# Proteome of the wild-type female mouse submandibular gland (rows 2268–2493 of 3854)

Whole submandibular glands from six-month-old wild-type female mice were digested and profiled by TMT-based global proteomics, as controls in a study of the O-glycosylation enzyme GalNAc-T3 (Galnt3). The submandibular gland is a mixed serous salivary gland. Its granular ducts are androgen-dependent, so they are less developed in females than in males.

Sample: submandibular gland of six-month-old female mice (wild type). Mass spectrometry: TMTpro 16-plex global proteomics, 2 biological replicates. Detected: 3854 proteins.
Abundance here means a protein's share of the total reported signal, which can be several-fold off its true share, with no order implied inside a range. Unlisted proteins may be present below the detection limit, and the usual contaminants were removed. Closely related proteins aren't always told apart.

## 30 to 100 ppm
- Aamdc
- Ace
- Acot2
- Acsm1
- Adam10
- Adissp
- Ado
- Alg11
- Appl1
- Arhgap17
- Arl3
- Atad1
- Atg5
- Atp2c1
- Atp6v0a2
- B4galnt1
- Bckdhb
- Bckdk
- Bclaf1
- Bhlha15
- Bles03
- Bnip1
- Cavin3
- Ccdc88a
- Cd63
- Cdc42bpg
- Cdipt
- Chchd6
- Chmp1a
- Chmp2b
- Chordc1
- Col11a1
- Cops8
- Cpsf7
- Crabp1
- Csk
- Cstf2
- Ctdsp1
- Cth
- Cux1
- Dad1
- Dcun1d1
- Dera
- Derl3
- Dhcr7
- Dhx29
- Dhx36
- Dnajc19
- Dtna
- Efr3a
- Elp3
- Emc3
- Enoph1
- Enpp1
- Entpd1
- Ermp1
- Ethe1
- Faf1
- Fam136a
- Fhip2a
- Fhl1
- Fkbp15
- Flad1
- Fn3krp
- Fto
- Galc
- Gm2a
- Gmpr2
- Gnb1
- Grn
- Gys1
- H2-Q10
- H2bc21
- Hexa
- Hsdl1
- Htatip2
- Ier3ip1
- Ifi35
- Igkv6-17
- Impa2
- Inhca
- Iscu
- Jagn1
- Jpt2
- Kank2
- Kcnn4
- Kdsr
- Kiaa2013
- Klc1
- Kras
- Lamtor1
- Lrp1
- Lrpap1
- Lss
- Ltn1
- Lyn
- Lyplal1
- Lyz2
- Lzic
- Magi1
- Maoa
- Map2k4
- Mcam
- Mob1b
- Mob2
- Mrpl39
- Mrps11
- Mrps27
- Mrps31
- Mrps9
- Mup5
- Myo1d
- Nat2
- Ncln
- Ndufaf3
- Ndufb7
- Nhp2
- Nub1
- Nudt5
- Nup214
- Nup54
- Nup98
- Ogt
- Orm1
- Osbpl2
- Pals2
- Paox
- Pbx1
- Pbxip1
- Pck1
- Pcp4
- Pcp4l1
- Pdlim3
- Pdlim4
- Pdlim7
- Pdpr
- Pef1
- Pfdn5
- Pigk
- Pik3r1
- Pkn1
- Ppih
- Ppil1
- Ppp1r37
- Ppp3r1
- Ppp6r3
- Prkaa1
- Psmd10
- Ptcd3
- Ptk2
- Ptk7
- Rab3a
- Ralbp1
- Ranbp3
- Rbm10
- Rbm17
- Rdh14
- Rock1
- Rpl22l1
- Rprd1b
- Saraf
- Scarb2
- Scly
- Sdf2
- Sgta
- Slc25a18
- Slc30a7
- Slc38a10
- Slc7a1
- Smarcb1
- Smarce1
- Smpdl3b
- Snrpe
- Soat1
- Srrm1
- Stag1
- Steap4
- Strn
- Stx8
- Stxbp6
- Svil
- Sympk
- Syn2
- Sytl4
- Taok3
- Tbc1d10a
- Tgfb1i1
- Thumpd1
- Thyn1
- Timm23
- Tmem11
- Tmem120a
- Tmlhe
- Tmtc3
- Tmx3
- Tollip
- Tomm22
- Tomm34
- Tpp1
- Triap1
- Trip10
- Tsnax
- U2af1
- U2surp
- Ube4a
- Ublcp1
- Ubtf
- Ubxn4
- Uchl1
- Umps
- Vill
- Vmac
- Vps33b
- Vps4a
- Vwa1
- Wbp11
- Wdr11
- Wdr5
- Wfs1
- Wipi2
- Wnk1
- Xrcc6
- Yars2
- Znf207
- Znf629
- Zpr1